NEK7 NIMA related kinase 7 in Chlorocebus sabaeus

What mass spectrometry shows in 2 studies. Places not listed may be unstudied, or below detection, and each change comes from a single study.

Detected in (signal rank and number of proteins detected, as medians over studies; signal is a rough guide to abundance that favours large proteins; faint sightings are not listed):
- Vero E6 cells (Chlorocebus sabaeus with Severe acute respiratory syndrome coronavirus 2)	no. 2300 of 6100 (1 study)
- COS-7 cells	no. 2700 of 7900 (1 study)
- Vero E6 cells	no. 2800 of 6100 (1 study)